## EPG5, Ectopic P granules protein 5 homolog in Homo sapiens

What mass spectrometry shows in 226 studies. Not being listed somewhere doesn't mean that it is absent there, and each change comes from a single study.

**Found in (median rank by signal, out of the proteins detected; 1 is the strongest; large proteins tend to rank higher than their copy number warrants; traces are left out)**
SK-MEL-239 cells | rank 300 of 4700 (1 study)
MRC-5 cells (Homo sapiens with Simian adenovirus Y25 with Severe acute respiratory syndrome coronavirus 2) | rank 620 of 5900 (1 study)
enteroids | rank 950 of 6300 (1 study)
Patu-T cells | rank 630 of 2800 (1 study)
TIG-3 cells | rank 1100 of 6700 (1 study)
LM2 cells | rank 1200 of 7400 (1 study)
intracellular in epithelial cells (Pseudomonas aeruginosa with Homo sapiens) | rank 960 of 4200 (1 study)
bone marrow stromal stem cells | rank 1000 of 3700 (1 study)
kidney tubular epithelial cells | rank 1600 of 9200 (1 study)
MRC-5 cells | rank 1300 of 4700 (2 studies, 620 to 1900)
osteoblasts | rank 1600 of 7100 (1 study)
fibroblasts (Homo sapiens with Murine respirovirus) | rank 1600 of 7300 (1 study)
1BR3-hTERT cells | rank 1700 of 7400 (1 study)
cultured cancer cells | rank 1800 of 8300 (1 study)
meibomian gland carcinoma cells | rank 1300 of 3800 (1 study)
hepatic stellate cells | rank 1700 of 6400 (1 study)
hTERT RPE-1 cells | rank 2000 of 7800 (2 studies, 830 to 3100)
HFFF-TERT fibroblasts (Homo sapiens with Human betaherpesvirus 5) | rank 2000 of 7000 (2 studies, 830 to 3100)
HFFF-TERT fibroblasts (Homo sapiens with human cytomegalovirus) | rank 1800 of 5800 (1 study)
pancreatic duct-like organoids | rank 1500 of 3900 (1 study)
pancreatic stellate cells | rank 1600 of 4200 (1 study)
coronary artery smooth muscle cells | rank 1500 of 4000 (1 study)
gingival fibroblasts (Homo sapiens with Human alphaherpesvirus 1) | rank 1800 of 5200 (1 study)
mesangial cells | rank 2100 of 6800 (1 study)
esophagus | rank 1100 of 1900 (1 study)
MNT-1 cells | rank 2000 of 5800 (2 studies, 1300 to 2600)
fibroblasts | rank 2200 of 7300 (3 studies, 1700 to 4600)
macrophages | rank 1600 of 3900 (1 study)
hCMEC/D3 cells | rank 2000 of 5500 (2 studies, 1400 to 2600)
HFFF2 cells (Homo sapiens with Human betaherpesvirus 5) | rank 2300 of 6800 (1 study)
RC-K8 cells | rank 2500 of 7800 (1 study)
foreskin fibroblasts | rank 2400 of 7200 (1 study)
renal proximal tubular epithelial cells (Homo sapiens with BK polyomavirus) | rank 2500 of 7500 (1 study)
cholangiocytes | rank 2500 of 7500 (1 study)
jejunal enteroids | rank 2300 of 6700 (1 study)
bone marrow mesenchymal stem cells | rank 2500 of 7100 (1 study)
renal proximal tubular epithelial cells | rank 2600 of 7500 (1 study)
HFFF-TERT fibroblasts | rank 2500 of 6900 (2 studies, 2200 to 2800)
SK-MEL-28 cells | rank 3100 of 11000 (1 study)
HFFF-TERT fibroblasts (Homo sapiens with Vaccinia virus) | rank 2500 of 6900 (2 studies, 2200 to 2900)
RCC4 cells | rank 2400 of 6300 (1 study)
melanoma cells | rank 2700 of 7400 (1 study)
iPSC-derived macrophages | rank 3000 of 9100 (1 study)
organotypic epidermis | rank 2500 of 6700 (1 study)
MDA-MB-231 cells | rank 2700 of 6600 (11 studies, middle half 2200 to 3600)
BJ fibroblasts | rank 1600 of 2500 (1 study)
fibroblasts (Homo sapiens with human cytomegalovirus) | rank 2700 of 6600 (1 study)
HFFF2 cells | rank 2800 of 6700 (1 study)
LX-2 cells | rank 2900 of 7300 (2 studies, 2800 to 2900)
BT-549 cells | rank 2800 of 7000 (1 study)
skin fibroblasts | rank 2300 of 4500 (3 studies, 2200 to 4000)
JJN-3 cells | rank 3100 of 8400 (1 study)
K029A cells | rank 2800 of 6600 (1 study)
NCI-H660 cells | rank 3400 of 9500 (1 study)
HUVEC-CS cells | rank 2700 of 5900 (1 study)
ARPE-19 cells | rank 3200 of 8300 (1 study)
dermal fibroblasts | rank 2700 of 5800 (7 studies, 1900 to 3500)
CD4+ CAR-T cells | rank 2500 of 5100 (1 study)
urothelial cells | rank 3100 of 7500 (1 study)
Merkel cell carcinoma xenograft tumor (Homo sapiens with Mus musculus) | rank 3700 of 11000 (1 study)
synovial fibroblasts | rank 2800 of 6000 (1 study)
urothelial cells (Homo sapiens with BK polyomavirus) | rank 3200 of 7500 (1 study)
myoblasts (Homo sapiens with Zika virus) | rank 2100 of 3300 (1 study)
bone marrow mesenchymal stromal cells | rank 2800 of 5800 (1 study)
GAMG cells | rank 3100 of 7000 (2 studies, 2400 to 3700)
lung microvascular endothelial cells | rank 2500 of 4600 (1 study)
MM.1S cells | rank 3200 of 7600 (2 studies, 3200 to 3300)
cerebral cortex | rank 2900 of 6100 (2 studies, 1100 to 4700)
Tig120 fibroblasts | rank 2200 of 3500 (1 study)
placenta barrier model | rank 3100 of 7000 (1 study)
COR-L24 cells | rank 3500 of 8500 (1 study)
D283 Med cells | rank 3700 of 9600 (1 study)
myoblasts | rank 2200 of 3400 (1 study)
valve interstitial cells | rank 3400 of 7600 (1 study)
HMy2.C1R cells | rank 3400 of 7700 (1 study)
BT-474 cells | rank 3500 of 8000 (2 studies, 1900 to 5000)
osteosarcoma cells | rank 3300 of 7100 (1 study)
GP2d cells | rank 3200 of 6700 (1 study)
T-REx-293 cells | rank 3700 of 8900 (1 study)
liver sinusoidal endothelial cells | rank 3300 of 6800 (1 study)
PANC-1 cells | rank 3300 of 6800 (2 studies, 3200 to 3400)
BJ-5ta cells | rank 3200 of 6400 (1 study)
SKOV3-IP1 cells | rank 3100 of 6300 (1 study)
Ewing sarcoma cells | rank 3400 of 7300 (1 study)
HMC3 cells | rank 3600 of 8200 (1 study)
monocyte-derived macrophages | rank 3100 of 5800 (2 studies, 3000 to 3100)
BLM cells | rank 3600 of 7700 (1 study)
H1299 cells | rank 3500 of 7500 (2 studies, 2600 to 4400)
giant cell tumor of bone cells | rank 3400 of 7000 (1 study)
cancer-associated fibroblasts | rank 3300 of 6700 (2 studies, 3200 to 3400)
iPSC-derived astrocytes | rank 3500 of 6900 (2 studies, 3000 to 3900)
bronchial epithelial cells (Homo sapiens with Severe acute respiratory syndrome-related coronavirus) | rank 3100 of 5400 (1 study)
HT-1080 cells | rank 3900 of 8500 (2 studies, 3500 to 4300)
mesenchymal stem cells | rank 3500 of 6900 (2 studies, 2800 to 4300)
HFF-1 cells | rank 3600 of 7200 (2 studies, 3200 to 4000)
induced pluripotent stem cells | rank 4200 of 9600 (3 studies, 3800 to 4300)
A-498 cells | rank 3700 of 7400 (1 study)
OCI-Ly1 cells | rank 3800 of 7900 (1 study)
iPSC-derived retinal pigment epithelium | rank 3700 of 7600 (1 study)
keratinocytes | rank 2800 of 4200 (1 study)
heart left ventricle | rank 3600 of 6800 (2 studies, 1600 to 5500)
bronchial epithelial cells | rank 3200 of 5500 (1 study)
LNCaP cells | rank 4200 of 8800 (1 study)
U2OS cells | rank 4000 of 8000 (5 studies, 2000 to 6000)
bronchial epithelial cells (Homo sapiens with Severe acute respiratory syndrome coronavirus 2) | rank 3300 of 5400 (1 study)
Flp-In 293 cells | rank 3900 of 7700 (1 study)
T47D cells | rank 3700 of 6900 (1 study)
dental pulp stem cells | rank 3000 of 4400 (1 study)
NCI-H929 cells | rank 4200 of 8500 (1 study)
HFF-1 cells (Homo sapiens with Human betaherpesvirus 5) | rank 3300 of 5100 (1 study)
IMR-90 cells | rank 4000 of 7500 (1 study)
intestinal epithelial cell monolayers | rank 3400 of 5500 (1 study)
SCC13 cells | rank 3000 of 4400 (1 study)
Ishikawa cells | rank 3800 of 6800 (1 study)
embryonic stem cells | rank 4400 of 9000 (1 study)
NALM-6 cells | rank 4200 of 8100 (1 study)
PC-3 cells | rank 4300 of 8300 (2 studies, 3600 to 4900)
adrenal gland | rank 3700 of 6300 (1 study)
white matter | rank 3900 of 6900 (1 study)
H441 cells | rank 4200 of 7700 (2 studies, 3600 to 4700)
RKO cells | rank 3900 of 6600 (4 studies, 2100 to 4600)
myotubes | rank 3400 of 4800 (1 study)
NCI-H1975 cells | rank 4300 of 7900 (1 study)
U-87 MG cells | rank 4300 of 7900 (2 studies, 4000 to 4700)
KBM-7 cells | rank 4300 of 7500 (1 study)
prefrontal cortex | rank 4600 of 8500 (1 study)
HL-60 cells | rank 3700 of 5700 (1 study)
1321N1 cells | rank 5200 of 11000 (1 study)
jejunal enterocytes | rank 3900 of 6200 (1 study)
LS180 cells | rank 5200 of 11000 (1 study)
soleus muscle | rank 3800 of 5800 (1 study)
Huh7 cells | rank 5000 of 9800 (3 studies, 220 to 5900)
DLD-1 cells | rank 4900 of 9300 (2 studies, 4800 to 4900)
MDA-MB-468 cells | rank 5300 of 11000 (1 study)
MIA PaCa-2 cells | rank 4100 of 6500 (4 studies, 3500 to 4400)
Jurkat cells | rank 4700 of 8400 (2 studies, 3600 to 5800)
SUM159PT cells | rank 4300 of 7200 (1 study)
brain | rank 4100 of 6300 (1 study)
ME-1 cells | rank 3900 of 5800 (1 study)
HAP1 cells | rank 4800 of 8500 (2 studies, 3900 to 5700)
SK-MEL-2 cells | rank 4200 of 6600 (1 study)
OCI-AML2 cells | rank 4100 of 6100 (1 study)
KG-1 cells | rank 4100 of 6000 (1 study)
iPSC-derived astrocytes (Homo sapiens with JC polyomavirus) | rank 4600 of 7600 (1 study)
SNU-423 cells | rank 4300 of 6600 (1 study)
Ramos cells | rank 4400 of 6800 (1 study)
MEL202 R625G-DEG cells | rank 4800 of 7900 (1 study)
EA.hy926 cells | rank 4800 of 7900 (2 studies, 4500 to 5200)
Calu-3 cells (Homo sapiens with Severe acute respiratory syndrome coronavirus 2) | rank 4700 of 7400 (1 study)
K562 cells | rank 4800 of 7700 (3 studies, 3400 to 5100)
retinal pigment epithelium | rank 4700 of 7100 (1 study)
AsPC-1 cells | rank 4500 of 6700 (1 study)
HEK293 cells | rank 4900 of 7700 (5 studies, 2000 to 6000)
HCT116 cells | rank 5800 of 11000 (1 study)
MCF7 cells | rank 5000 of 7900 (2 studies, 4100 to 5800)
SH-SY5Y cells | rank 5400 of 9400 (3 studies, 4900 to 6100)
HepG2 cells | rank 5100 of 8100 (2 studies, 3600 to 6600)
A549 cells | rank 5500 of 9400 (2 studies, 5300 to 5800)
HEK293T cells | rank 5200 of 8100 (1 study)
colorectal tumor | rank 5800 of 10000 (1 study)
microglia | rank 4900 of 7200 (1 study)
embryoid bodies | rank 5000 of 7200 (1 study)
HaCaT cells | rank 5600 of 9000 (2 studies, 5500 to 5700)
LPS141 cells | rank 5400 of 8200 (1 study)
cardiac endothelial cells | rank 5500 of 8400 (1 study)
T-ALL cells | rank 5200 of 7500 (1 study)
A431 cells | rank 5400 of 7900 (1 study)
brain endothelial cells | rank 5600 of 8500 (1 study)
kidney endothelial cells | rank 5600 of 8500 (1 study)
iPSC-derived neuronal cells | rank 5300 of 7600 (1 study)
head and neck squamous cell carcinoma tumor | rank 5900 of 9200 (1 study)
liver endothelial cells | rank 5700 of 8400 (1 study)
lung endothelial cells | rank 5800 of 8500 (1 study)
SNU-C5 cells | rank 5600 of 8000 (1 study)
aortic endothelial cells | rank 5900 of 8600 (1 study)
SNU-C5 cells (Homo sapiens with Escherichia coli) | rank 6200 of 9100 (1 study)
lymphoma cell lines | rank 6300 of 9100 (1 study)

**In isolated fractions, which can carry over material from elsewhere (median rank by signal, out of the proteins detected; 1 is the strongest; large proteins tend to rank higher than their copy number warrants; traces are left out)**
H1299 cells, nuclear inclusions | rank 620 of 3300 (1 study)
SHEP21N cells, membranes | rank 830 of 3200 (1 study)
fibroblasts, cytosol | rank 1400 of 6100 (1 study)
fibroblasts, cytosol (Homo sapiens with Murine respirovirus) | rank 1400 of 5900 (1 study)
A549 cells, late endosomes (Homo sapiens with Influenza A virus) | rank 1800 of 7200 (1 study)
metastatic melanoma tissue, extracellular vesicles | rank 1700 of 6000 (1 study)
fibroblasts, organelles | rank 2000 of 6700 (1 study)
fibroblasts, organelles (Homo sapiens with Murine respirovirus) | rank 2000 of 6700 (1 study)

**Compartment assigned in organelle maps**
nucleus (UniProt gives cytoplasm and perinuclear region) | U2OS cells, CFBE41o- cells
cytoplasm | MRC-5 cells, fibroblasts

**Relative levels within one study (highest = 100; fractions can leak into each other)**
pleura cancer cell lines 100, thyroid cancer cells 65, central nervous system cancer cell lines 40, kidney cancer cell lines 40, down to esophagus cancer cell lines 18
BT-549 cells 100, HCC1187 cells 35, HCC70 cells 28, HCC1569 cells 27, down to HCC1937 cells 21
MDA-MB-231 cells 100, BT-549 cells 86, MDA-MB-453 cells 50, SUM185PE cells 44, down to MDA-MB-468 cells 38
hepatic stellate cells 100, liver sinusoidal endothelial cells 24, Kupffer cells 3, hepatocytes 2
foreskin fibroblasts 100, embryoid bodies 23, induced pluripotent stem cells 20
foreskin fibroblasts 100, embryoid bodies 42, embryonic stem cells 38
foreskin fibroblasts 100, embryoid bodies 41, embryonic stem cells 38
NALM-16 cells 100, COG-LL-317 cells 87, COG-LL-394h cells 86, TALL-104 cells 79, down to MOLT-4 cells 26
COR-L24 cells 100, TT cells 5
RPE1 cells 100, U2OS cells 30, HCT116 cells 19, HEK293T cells 12
BLM cells 100, SK-MEL-2 cells 69, NCI-H1975 cells 69, LPS141 cells 38, down to SK-MEL-147 cells 16
PANC-1 cells 100, Panc 10.05 cells 52, MIA PaCa-2 cells 51, AsPC-1 cells 43, down to HPAC cells 23
GAMG cells 100, RKO cells 25, U2OS cells 15, A549 cells 11, down to HepG2 cells 3
fractions of MDA-MB-231 cells: small extracellular vesicles 100, blebbisomes 60, motile vesicles 51, large extracellular vesicles 27

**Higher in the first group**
human A549 lung adenocarcinoma cells | dexamethasone (1 µM, 48 h) vs untreated | 2-fold (n=4)
human A549 lung carcinoma cells | cisplatin vs dimethylformamide vehicle | 1.6-fold (n=5)
human Calu-3 cells | SARS-CoV-2 infection (24 h) vs mock | 1.3-fold (n=3)
10-week cortical organoids differentiated from human induced pluripotent stem cells vs human induced pluripotent stem cells (UCLiOO017-A-1 line) | cortical organoids (IDMA medium) vs undifferentiated iPSCs | quantified only in IDMA organoid (n=3)
cultured human cells (FamC set) | Torin plus ATR inhibitor vs Torin alone | 1.8-fold (n=4)
cultured human cells (FamB set) | Torin plus ATR inhibitor vs Torin alone | 1.5-fold (n=4)
FACS-sorted erythroid cells from in vitro differentiation of human CD34+ hematopoietic stem and progenitor cells | orthochromatic stage vs polychromatophilic stage | 2.1-fold (n=4)
human HCT116 colorectal cancer cells | BRG1 knockout after 8 months vs early time point | 1.7-fold (n=2)
human HCT116 cells with auxin-inducible degron-tagged UPF1 | auxin-induced UPF1 depletion (15 h) vs DMSO | 1.7-fold (n=5)
human HCT116 cells with auxin-inducible degron-tagged UPF1 | auxin-induced UPF1 depletion (24 h) vs DMSO | 2.1-fold (n=4)
human HT-1080 cells | NCGC-6782 (1 µM, 24 h) vs DMSO | 2.1-fold (n=4)
human HT-1080 cells | PSTK knockout vs wild type | 1.9-fold (n=5)
human induced pluripotent stem cells differentiated into keratinocytes in culture | passage 0 vs day 17 of differentiation | 1.7-fold (n=5)
human jejunal enteroids derived from adult stem cells | apical-out suspension culture vs Matrigel culture, both in differentiation medium for 6 days | 1.6-fold (n=4)
human MCF10A cells | TGF-β1 (10 days) vs untreated | 1.7-fold (n=2)
human MDA-MB-231 breast cancer cells | palbociclib (7 days) vs DMSO, in serum-containing medium | 1.4-fold (n=2)
human MDA-MB-231 breast cancer cells | palbociclib (7 days) vs DMSO, serum-free medium for the last 24 h | 1.4-fold (n=3)
human MDA-MB-231 triple-negative breast cancer cells | radioresistant vs parental (radiosensitive) | 1.8-fold (n=3)
human PC3 prostate cancer cells vs human RWPE-1 benign prostate epithelial cells | PC3 prostate cancer cells vs benign RWPE-1 cells, both in MEM | 1.6-fold (n=3)
human RPE1 cells arrested in G1 with palbociclib | palbociclib alone (enlarged) vs palbociclib plus Torin1 for 6 days | 1.6-fold (n=3)
human RPE1 cells arrested in G1 with palbociclib | enlarged cells vs contact-inhibited cells, both in palbociclib for 6 days | 1.7-fold (n=3)
human SKOV3-IP1 ovarian cancer cells | 500 nM decitabine vs untreated | 2.6-fold (n=3)
human naive pluripotent stem cells differentiated in 2D culture toward trophectoderm | 2% DMSO vs N2B27 medium without DMSO | 1.6-fold
human U251 glioblastoma cells under continuous temozolomide treatment | temozolomide for 6 days vs untreated | 1.9-fold (n=5)
human U251 glioblastoma cells under continuous temozolomide treatment | temozolomide for 10 days vs untreated | 1.6-fold (n=5)
tissue-engineered human veins | reconditioning with whole blood vs decellularized | 1.5-fold (n=15)

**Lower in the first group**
human ASC/TERT1 adipose-derived mesenchymal stem cells carrying an empty vector | osteogenic induction for 14 days vs growth medium (day 0), mock control cells | 1.6-fold (n=3)
human ASC/TERT1 adipose-derived mesenchymal stem cells carrying a control shRNA vector | osteogenic induction for 14 days vs growth medium (day 0), control shRNA cells | 2.1-fold (n=3)
CT5-3hTERT cancer-associated fibroblast spheroids | luminespib vs DMSO | 1.7-fold (n=3)
human HCT-116 colon cancer cells | CB039 (24 h) vs DMSO | 2.4-fold (n=4)
human HCT-116 colon cancer cells | CB093 (24 h) vs DMSO | 2.2-fold (n=4)
proliferative early-passage human IMR90 lung fibroblasts | DMAG-17 (3 days) vs untreated | 2.3-fold (n=3)
H9 human embryonic stem cells differentiating into induced neurons by NGN2 induction | day 4 vs day 0 of neuronal differentiation | 1.6-fold (n=2)
H9 human embryonic stem cells differentiating into induced neurons by NGN2 induction | day 6 vs day 0 of neuronal differentiation | 1.9-fold (n=2)
H9 human embryonic stem cells differentiating into induced neurons by NGN2 induction | day 8 vs day 0 of neuronal differentiation | 2-fold (n=2)
H9 human embryonic stem cells differentiating into induced neurons by NGN2 induction | day 10 vs day 0 of neuronal differentiation | 2-fold (n=2)
H9 human embryonic stem cells differentiating into induced neurons by NGN2 induction | day 12 vs day 0 of neuronal differentiation | 1.9-fold (n=2)
human induced pluripotent stem cells 201B7 vs human dermal fibroblasts HDF1388 in culture | iPSC 201B7 vs parental dermal fibroblasts | 3.3-fold (n=3)
human KOLF2.1J iPSCs differentiated into neurons in culture | day 3 of neuronal differentiation vs undifferentiated iPSCs | 1.5-fold (n=5)
human KOLF2.1J iPSCs differentiated into neurons in culture | day 28 of neuronal differentiation vs undifferentiated iPSCs | 1.7-fold (n=5)
human Ff-I01 iPSCs differentiated into hepatocyte-like cells in 2D culture | day 7 of differentiation vs day 0 iPSCs | 1.8-fold (n=3)
human K029A melanoma cells | chronic BRAF-inhibitor resistant vs parental, both DMSO-treated | 4.6-fold (n=3)
immortalized human KM155C25 skeletal muscle satellite cells | differentiation day 1 (24 h) vs proliferating myoblasts (day -1) | 1.3-fold (n=3)
immortalized human KM155C25 skeletal muscle satellite cells | differentiation day 2 (48 h) vs proliferating myoblasts (day -1) | 1.5-fold (n=3)
immortalized human KM155C25 skeletal muscle satellite cells | differentiation day 3 (72 h) vs proliferating myoblasts (day -1) | 1.6-fold (n=3)
immortalized human KM155C25 skeletal muscle satellite cells | differentiation day 4 (96 h) vs proliferating myoblasts (day -1) | 1.8-fold (n=3)
human LM3 hepatocellular carcinoma cells | MALAT1 knockdown vs negative control | quantified only in control (n=3)
human MCF7 breast cancer cells | tamoxifen-resistant (TAMR) vs parental, both serum-starved and unstimulated | 1.7-fold (n=3)
human N/TERT keratinocytes grown on fibronectin-coated dishes for 96 h | HPV8 E7 expression vs empty vector | 2.1-fold (n=6)
human PaTu-8988T pancreatic cancer cells | 5 uM brequinar (24 h) vs DMSO | 1.6-fold (n=3)

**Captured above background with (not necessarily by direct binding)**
APEX2 proximity-labelling streptavidin pull-downs from human HEK293 Flp-In T-REx cells | APEX2-ULK1 vs APEX2 alone, both with FIP200 siRNA | 2.4-fold (n=3)
anti-HA pull-downs from human HEK293T cells | HA-GABARAP-L2 S87/88A pull-down vs HA-only control | quantified only in S87/88A (n=3)
anti-HA pull-downs from human HEK293T cells | HA-GABARAP-L2 S87/88D pull-down vs HA-only control | quantified only in S87/88D (n=3)
anti-FLAG pull-downs from human Huh7 cells expressing FLAG-tagged dengue virus envelope protein | E273T envelope pull-down vs control pull-down | quantified only in Huh7 E273T (n=3)
RNA-binding protein pull-downs from human Jurkat T cells co-incubated with EVs from RBE cells | EV RNA-tagged pull-down vs control, 5 h co-incubation | quantified only in EV RNA 5 h (n=3)
anti-FLAG pull-downs from human MDA-MB-231 cells | Flag-UBL3 pull-down vs Flag empty vector | 51-fold (n=3)
anti-FLAG pull-downs from human MDA-MB-231 cells | Flag-UBL3 pull-down vs Flag-UBL3 C113/114A mutant pull-down | 31-fold (n=3)
APEX2 proximity-labelling streptavidin pull-downs from human U2OS Flp-In T-REx cells expressing mitochondria-anchored FRB-FIS1 | APEX2-ULK1 wild type vs APEX2 alone, both tethered to mitochondria | 3.6-fold (n=3)

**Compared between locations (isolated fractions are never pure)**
Homo sapiens A549 cells | late vs early endosomes, infected without amphotericin B | 2.3-fold higher (n=3)
Homo sapiens CD4+ T cells | nucleus vs cytosol, resting cells | 3.9-fold lower (n=3)
Homo sapiens CD4+ T cells | membrane/organelle fraction vs cytosol, resting cells | 2.7-fold lower (n=3)
Homo sapiens | fibroblasts vs iPSCs | 4.5-fold higher (n=3)
Homo sapiens | foreskin fibroblasts vs H9 embryonic stem cells | 2.6-fold higher (n=3)
Homo sapiens | foreskin fibroblasts vs HS980 embryonic stem cells | 2.5-fold higher (n=3)
Homo sapiens foreskin fibroblasts | nuclear vs cytoplasmic fraction, mock-infected | 2.5-fold lower (n=3)
Homo sapiens | hepatic stellate cells vs hepatocytes | 49-fold higher (n=3)
Homo sapiens | liver sinusoidal endothelial cells vs hepatocytes | 11-fold higher (n=3)
extracellular vesicles from human MDA-MB-231 breast cancer cells | MoVes vs small EVs | 1.8-fold lower (n=3)

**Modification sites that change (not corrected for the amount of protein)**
S1393 phosphorylation (Q9HCE0): human MIA PaCa-2 cells | 10% serum (10 min) vs untreated | 13-fold lower (n=4)
S1393 phosphorylation (Q9HCE0): differentiated human SGBS adipocytes at day 12 vs human SGBS preadipocytes | differentiated adipocytes (solvent) vs preadipocytes | 2.6-fold lower (n=4)
S188 phosphorylation (Q9HCE0): human cardiac myocytes (HCM) in culture | 10% serum (10 min) vs untreated | 67-fold lower (n=4)
S943 phosphorylation (Q9HCE0): human cardiac myocytes (HCM) in culture | 10% serum (10 min) vs untreated | 5.4-fold higher (n=4)
T134 phosphorylation (Q9HCE0): human BL-2 Burkitt lymphoma cells | 30 min anti-IgM stimulation vs unstimulated, both with DMSO solvent | 2-fold higher (n=2)
T1392 phosphorylation (Q9HCE0): differentiated human SGBS adipocytes at day 12 | 2 µM rosiglitazone vs solvent control | 2.4-fold higher (n=4)
T1392 phosphorylation (Q9HCE0): differentiated human SGBS adipocytes at day 12 vs human SGBS preadipocytes | differentiated adipocytes (solvent) vs preadipocytes | 3.3-fold lower (n=4)